XP_001928742.1 – coatomer subunit alpha isoform X2 in Sus scrofa

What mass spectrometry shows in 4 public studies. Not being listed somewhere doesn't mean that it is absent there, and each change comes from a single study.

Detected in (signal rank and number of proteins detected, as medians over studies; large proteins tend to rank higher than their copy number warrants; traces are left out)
* maxillary alveolar bone [rank 88 of 430 (1 study)]
* mandibular alveolar bone [rank 93 of 400 (1 study)]
* muscle satellite cells [rank 630 of 2700 (1 study)]
* skeletal muscle (upper arm) [rank 590 of 1600 (1 study)]
* skeletal muscle (thigh) [rank 650 of 1700 (1 study)]
* skeletal muscle [rank 740 of 2100 (1 study)]
* heart [rank 760 of 1700 (1 study)]

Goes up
* DMD exon 52 deletion vs wild type, younger than 1 week [skeletal muscle of domestic pigs]: 3.5× (n=4)